Canis lupus ALDH1A1 – Aldedh domain-containing protein [E2RMX7]

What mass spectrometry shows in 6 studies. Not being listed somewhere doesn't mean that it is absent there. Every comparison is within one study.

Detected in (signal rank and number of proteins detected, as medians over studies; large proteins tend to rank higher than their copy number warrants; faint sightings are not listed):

• SI-6 cells (Canis lupus familiaris with Influenza A virus)  #33 of 1300 (1 study)
• MDCK cells (Canis lupus familiaris with Influenza A virus)  #33 of 1300 (1 study)
• mammary tumor  #520 of 2000 (1 study)

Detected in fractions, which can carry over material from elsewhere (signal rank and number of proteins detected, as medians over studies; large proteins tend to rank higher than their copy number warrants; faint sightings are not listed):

• ileum, mucus  #63 of 3100 (1 study)
• duodenum, mucus  #120 of 3300 (1 study)
• MDCK cells, extracellular vesicles  #55 of 680 (2 studies, 46 to 64)
• jejunum, mucus  #140 of 3500 (1 study)
• cecum, mucus  #180 of 2700 (1 study)
• proximal colon, mucus  #250 of 3200 (1 study)
• distal colon, mucus  #290 of 3600 (1 study)

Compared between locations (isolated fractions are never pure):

• SEC fraction 3 vs SEC fraction 4 [pooled cerebrospinal fluid from dogs]: 12-fold higher (n=3)